TGGT1_287500 putative T complex chaperonin in Toxoplasma gondii

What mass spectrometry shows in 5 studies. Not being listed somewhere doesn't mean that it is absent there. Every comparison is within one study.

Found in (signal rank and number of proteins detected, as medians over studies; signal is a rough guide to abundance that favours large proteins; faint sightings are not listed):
tachyzoites: #160 of 4400 (3 studies, 150 to 210)
cultured cells: #160 of 2600 (1 study)

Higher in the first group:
cultured human cells; Toxoplasma gondii infection vs uninfected: quantified only in infected (n=6)